cysM, Cysteine synthase in Helicobacter pylori [Q9ZMW6]

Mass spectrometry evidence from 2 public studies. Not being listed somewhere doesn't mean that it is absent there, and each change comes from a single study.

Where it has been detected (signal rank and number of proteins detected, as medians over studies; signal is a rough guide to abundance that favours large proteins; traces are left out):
* cultured cells	#380 of 1100 (2 studies, 330 to 420)

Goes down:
* trypsin shaving vs no trypsin, 20 min, unfixed cells [shaving supernatant of live Helicobacter pylori strain J99 cells]: 1.6-fold (n=4)
* trypsin shaving vs no trypsin, 30 min, unfixed cells [shaving supernatant of live Helicobacter pylori strain J99 cells]: 1.7-fold (n=4)